Title: Mus musculus Slc22a30 (Solute carrier family 22, member 30)

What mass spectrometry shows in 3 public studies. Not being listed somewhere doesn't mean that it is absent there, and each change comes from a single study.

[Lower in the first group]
kidney of adult mice; unilateral ureteral obstruction vs sham operation: 91-fold (n=5)
livers of adult female mice after 24 h fasting; hepatocyte Tsc1 knockout vs wild type: 1.5-fold (n=4)
livers of adult female mice after 24 h fasting; hepatocyte Tsc1 knockout with RagA GTP vs wild type: 3.8-fold (n=4)
liver of Ldlr-deficient mice; high-fat diet vs regular chow diet, 3 months: 3-fold (n=6)
liver of Ldlr-deficient mice; high-fat diet vs regular chow diet, 6 months: 3.3-fold (n=6)